**PF3D7_0303200, phosphatidate phosphatase in Plasmodium falciparum**

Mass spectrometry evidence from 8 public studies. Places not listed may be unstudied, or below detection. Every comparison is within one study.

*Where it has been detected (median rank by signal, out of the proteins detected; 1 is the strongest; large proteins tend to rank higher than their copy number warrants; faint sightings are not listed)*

cultured cells (Plasmodium falciparum with Homo sapiens)  #650 of 2500 (1 study)
gametocytes  #1100 of 4300 (1 study)
stage V gametocytes  #820 of 2300 (1 study)
cultured cells  #1300 of 3800 (2 studies, 1100 to 1400)
asexual blood stage (Plasmodium falciparum with Homo sapiens)  #1600 of 5900 (1 study)

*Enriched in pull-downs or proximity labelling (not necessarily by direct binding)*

streptavidin pull-downs from Plasmodium falciparum PfPhIL1-BirA-GFP blood-stage parasites vs streptavidin pull-downs from Plasmodium falciparum 3D7 blood-stage parasites; PhIL1-BirA-GFP with biotin vs wild-type 3D7 with biotin: 7.4-fold (n=2)
streptavidin pull-downs from Plasmodium falciparum PfPhIL1-BirA-GFP blood-stage parasites, biotinylated peptide eluate vs streptavidin pull-downs from Plasmodium falciparum 3D7 blood-stage parasites, biotinylated peptide eluate; PhIL1-BirA-GFP with biotin vs wild-type 3D7 with biotin: 5.9-fold (n=2)
streptavidin pull-downs from Plasmodium falciparum 3D7-iGP stage III gametocytes grown in human erythrocytes; SPM3-BirA*-GFP pull-down vs parental control pull-down: 2.3-fold (n=3)
streptavidin pull-downs from schizont-stage Plasmodium falciparum NF54 parasites cultured in human erythrocytes; PfSAMS-GFP-BirA pull-down vs wild-type NF54 control pull-down: 7-fold (n=3)